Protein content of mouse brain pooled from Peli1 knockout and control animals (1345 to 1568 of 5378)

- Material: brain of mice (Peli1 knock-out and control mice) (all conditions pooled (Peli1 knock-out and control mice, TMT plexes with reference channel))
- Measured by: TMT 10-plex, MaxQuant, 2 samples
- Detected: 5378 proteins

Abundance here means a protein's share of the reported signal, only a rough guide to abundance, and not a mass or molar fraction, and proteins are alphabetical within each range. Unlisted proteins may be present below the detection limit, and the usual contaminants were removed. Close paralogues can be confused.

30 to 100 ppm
Abcb7 (Iron-sulfur clusters transporter ABCB7, mitochondrial); Abce1 (ATP-binding cassette sub-family E member 1); Acadsb (Short/branched chain specific acyl-CoA dehydrogenase, mitochondrial); Acadvl (Very long-chain specific acyl-CoA dehydrogenase, mitochondrial); Acot9/Acot10 (Acyl-coenzyme A thioesterase 9, mitochondrial); Acsl3 (Fatty acid CoA ligase Acsl3); Actr3b (Actin-related protein 3B); Adprh (ADP-ribosylhydrolase ARH1); Afdn (Afadin); Agpat3 (1-acyl-sn-glycerol-3-phosphate acyltransferase gamma); Ahcyl2 (Putative adenosylhomocysteinase 3); Ak4 (Adenylate kinase 4, mitochondrial); Akt3 (RAC-gamma serine/threonine-protein kinase); Anp32e (Acidic leucine-rich nuclear phosphoprotein 32 family member E); Ap1m1 (AP-1 complex subunit mu-1); Ap3m2 (AP-3 complex subunit mu-2); Arhgap35 (Rho GTPase-activating protein 35); Arhgap44 (Rho GTPase-activating protein 44); Arhgef10 (Rho guanine nucleotide exchange factor 10); Arhgef7 (Rho guanine nucleotide exchange factor 7); Arl3 (ADP-ribosylation factor-like protein 3); Arpc5 (Actin-related protein 2/3 complex subunit 5); Asah1 (Acid ceramidase); Asap1 (Arf-GAP with SH3 domain, ANK repeat and PH domain-containing protein 1); Aspa (Aspartoacylase).
Atg7 (Ubiquitin-like modifier-activating enzyme ATG7); Atp6ap2 (Renin receptor); Bcas1 (Breast carcinoma-amplified sequence 1 homolog); Blvra (Biliverdin reductase A); Blvrb (Flavin reductase (NADPH)); Braf (Serine/threonine-protein kinase B-raf); C1qb (Complement C1q subcomponent subunit B); C2cd2l (Phospholipid transfer protein C2CD2L); Cacnb4 (Voltage-dependent L-type calcium channel subunit beta-4); Camk1 (Calcium/calmodulin-dependent protein kinase type 1); Camkk2 (Calcium/calmodulin-dependent protein kinase kinase 2); Cat (Catalase); Ccdc50 (Coiled-coil domain-containing protein 50); Cd200 (OX-2 membrane glycoprotein); Cdh13 (Cadherin-13); Cenpv (Centromere protein V); Cep170b (Centrosomal protein of 170 kDa protein B); Cit (Citron Rho-interacting kinase); Clasp1 (CLIP-associating protein 1); Clybl (Citramalyl-CoA lyase, mitochondrial); Cmas (N-acylneuraminate cytidylyltransferase); Cnksr2 (Connector enhancer of kinase suppressor of ras 2); Cntn2 (Contactin-2); Copb2 (Coatomer subunit beta'); Cplx1 (Complexin-1).
Cryz (Quinone oxidoreductase); Cul4a (Cullin-4A); Dclk2 (Serine/threonine-protein kinase DCLK2); Dcps (m7GpppX diphosphatase); Dctn4 (Dynactin subunit 4); Ddx17 (Probable ATP-dependent RNA helicase DDX17); Dhrs1 (Dehydrogenase/reductase SDR family member 1); Dlgap1 (Disks large-associated protein 1); Dlgap3 (Disks large-associated protein 3); Dnajb1 (DnaJ homolog subfamily B member 1); Dnpep (Aspartyl aminopeptidase); Eci1 (Enoyl-CoA delta isomerase 1, mitochondrial); Eftud2 (116 kDa U5 small nuclear ribonucleoprotein component); Eif2s3x/Eif2s3y (Eukaryotic translation initiation factor 2 subunit 3, X-linked); Eif3b (Eukaryotic translation initiation factor 3 subunit B); Eif3c (Eukaryotic translation initiation factor 3 subunit C); Elavl1 (ELAV-like protein 1); Elavl4 (ELAV-like protein 4); Emd (Emerin); Epm2aip1 (EPM2A-interacting protein 1); Erp29 (Endoplasmic reticulum resident protein 29); Exoc5 (Exocyst complex component 5); Faah (Fatty-acid amide hydrolase 1); Fbxo41 (F-box only protein 41); Fech (Ferrochelatase, mitochondrial).
Fermt2 (Fermitin family homolog 2); Fkbp4 (Peptidyl-prolyl cis-trans isomerase FKBP4); Flna (Filamin-A); Fsd1 (Fibronectin type III and SPRY domain-containing protein 1); Gabbr2 (Gamma-aminobutyric acid type B receptor subunit 2); Gabra1 (Gamma-aminobutyric acid receptor subunit alpha-1); Gas7 (Growth arrest-specific protein 7); Gclc (Glutamate--cysteine ligase catalytic subunit); Gcn1 (Stalled ribosome sensor GCN1); Gdap1l1 (Ganglioside-induced differentiation-associated protein 1-like 1); Gmpr (GMP reductase 1); Gnb4 (Guanine nucleotide-binding protein subunit beta-4); Gripap1 (GRIP1-associated protein 1); Gsk3a (Glycogen synthase kinase-3 alpha); Gsr (Glutathione reductase, mitochondrial); Gstm7 (Glutathione S-transferase Mu 7); Hadh (Hydroxyacyl-coenzyme A dehydrogenase, mitochondrial); Hagh (Hydroxyacylglutathione hydrolase, mitochondrial); Hdlbp (Vigilin); Hibadh (3-hydroxyisobutyrate dehydrogenase, mitochondrial); Hmox2 (Heme oxygenase 2); Hook3 (Protein Hook homolog 3); Hp (Haptoglobin); Hsd17b4 (Peroxisomal multifunctional enzyme type 2); Hspa1a/Hspa1b (Heat shock 70 kDa protein 1A).
Huwe1 (E3 ubiquitin-protein ligase HUWE1); Hycc2 (Hyccin 2); Ica1 (Islet cell autoantigen 1); Ilf2 (Interleukin enhancer-binding factor 2); Inf2 (Inverted formin-2); Ipo9 (Importin-9); Kalrn (Kalirin); Kbtbd11 (Kelch repeat and BTB domain-containing protein 11); Kif3a (Kinesin-like protein KIF3A); Klc2 (Kinesin light chain 2); Lgals1 (Galectin-1); Lrrc47 (Leucine-rich repeat-containing protein 47); Lrrc59 (Leucine-rich repeat-containing protein 59); Lxn (Latexin); Mal2 (Protein MAL2); Mecp2 (Methyl-CpG-binding protein 2); Mff (Mitochondrial fission factor); Mlec (Malectin); Mlf2 (Myeloid leukemia factor 2); Mob4 (MOB-like protein phocein); Mpc1 (Mitochondrial pyruvate carrier 1); Mpp3 (MAGUK p55 subfamily member 3); Mpst (3-mercaptopyruvate sulfurtransferase); Msn (Moesin); Myh11 (Myosin-11).
Myh14 (Myosin-14); Myo6 (Unconventional myosin-VI); Naa15 (N-alpha-acetyltransferase 15, NatA auxiliary subunit); Nae1 (NEDD8-activating enzyme E1 regulatory subunit); Ndrg1 (Protein NDRG1); Ndufa11 (NADH dehydrogenase [ubiquinone] 1 alpha subcomplex subunit 11); Ndufb3 (NADH dehydrogenase [ubiquinone] 1 beta subcomplex subunit 3); Nfs1 (Cysteine desulfurase); Nisch (Nischarin); Nlgn2 (Neuroligin-2); Ntrk2 (BDNF/NT-3 growth factors receptor); Numbl (Numb-like protein); Ociad2 (OCIA domain-containing protein 2); Pak3 (Serine/threonine-protein kinase PAK 3); Pcyox1 (Prenylcysteine oxidase 1); Pepd (Xaa-Pro dipeptidase); Pgls (6-phosphogluconolactonase); Pitrm1 (Presequence protease, mitochondrial); Plaa (Phospholipase A-2-activating protein); Plcl2 (Inactive phospholipase C-like protein 2); Plxna1 (Plexin-A1); Pmpca (Mitochondrial-processing peptidase subunit alpha); Ppm1a (Protein phosphatase 1A); Ppp1r12a (Protein phosphatase 1 regulatory subunit 12A); Ppp1r21 (Protein phosphatase 1 regulatory subunit 21).
Prkar1b (cAMP-dependent protein kinase type I-beta regulatory subunit); Prkcd (Protein kinase C delta type); Prpsap2 (Phosphoribosyl pyrophosphate synthase-associated protein 2); Prune1 (Exopolyphosphatase PRUNE1); Prxl2b (Prostamide/prostaglandin F synthase); Psmb4 (Proteasome subunit beta type-4); Psmd4 (26S proteasome non-ATPase regulatory subunit 4); Psmd5 (26S proteasome non-ATPase regulatory subunit 5); Ptgds (Prostaglandin-H2 D-isomerase); Ptpn23 (Tyrosine-protein phosphatase non-receptor type 23); Rab6b (Ras-related protein Rab-6B); Rabgap1 (Rab GTPase-activating protein 1); Ralgapa1 (Ral GTPase-activating protein subunit alpha-1); Rap1gap2 (Rap1 GTPase-activating protein 2); Rasgrf2 (Ras-specific guanine nucleotide-releasing factor 2); Rdx (Radixin); Rgs6 (Regulator of G-protein signaling 6); Rhot1 (Mitochondrial Rho GTPase 1); Rpl14 (Large ribosomal subunit protein eL14); Rpl19 (Large ribosomal subunit protein eL19); Rpl28 (Large ribosomal subunit protein eL28); Rpl34 (Large ribosomal subunit protein eL34); Rpl35 (Large ribosomal subunit protein uL29); Rps26 (Small ribosomal subunit protein eS26); S100a13 (Protein S100-A13).
Sarm1 (NAD(+) hydrolase SARM1); Scn1b (Sodium channel regulatory subunit beta-1); Scn2b (Sodium channel regulatory subunit beta-2); Scp2 (Sterol carrier protein 2); Scrn3 (Secernin-3); Sec22b (Vesicle-trafficking protein SEC22b); Sec23a (Protein transport protein Sec23A); Sf3b1 (Splicing factor 3B subunit 1); Sgta (Small glutamine-rich tetratricopeptide repeat-containing protein alpha); Sh3bgrl2 (SH3 domain-binding glutamic acid-rich-like protein 2); Slc25a25 (Mitochondrial adenyl nucleotide antiporter SLC25A25); Slc27a4 (Long-chain fatty acid transport protein 4); Slc38a3 (Sodium-coupled neutral amino acid transporter 3); Slc6a3 (Sodium-dependent dopamine transporter); Snrpb/Snrpn (Small nuclear ribonucleoprotein-associated protein B); Snx27 (Sorting nexin-27); Srgap2 (SLIT-ROBO Rho GTPase-activating protein 2); Stam (Signal transducing adapter molecule 1); Stk24 (Serine/threonine-protein kinase 24); Stx12 (Syntaxin-12); Syt12 (Synaptotagmin-12); Syt7 (Synaptotagmin-7); Tbc1d24 (TBC1 domain family member 24); Tbcb (Tubulin-folding cofactor B); Thnsl1 (Threonine synthase-like 1).
Tjp1 (Tight junction protein 1); Tmem65 (Transmembrane protein 65); Tomm40 (Mitochondrial import receptor subunit TOM40 homolog); Tomm5 (Mitochondrial import receptor subunit TOM5 homolog); Tpd52l2 (Tumor protein D54); Tpm4 (Tropomyosin alpha-4 chain); Tprg1l (Tumor protein p63-regulated gene 1-like protein); Trap1 (Heat shock protein 75 kDa, mitochondrial); Trim28 (Transcription intermediary factor 1-beta); Twf1 (Twinfilin-1); Uba2 (SUMO-activating enzyme subunit 2); Uba3 (NEDD8-activating enzyme E1 catalytic subunit); Ube2k (Ubiquitin-conjugating enzyme E2 K); Ube2m (NEDD8-conjugating enzyme Ubc12); Ube3a (Ubiquitin-protein ligase E3A); Vbp1 (Prefoldin subunit 3); Vps13a (Intermembrane lipid transfer protein VPS13A); Vps13c (Intermembrane lipid transfer protein VPS13C); Vta1 (Vacuolar protein sorting-associated protein VTA1 homolog); Wdr44 (WD repeat-containing protein 44); Wdr47 (WD repeat-containing protein 47); Wdr48 (WD repeat-containing protein 48); Wfs1 (Wolframin); Zc2hc1a (Zinc finger C2HC domain-containing protein 1A).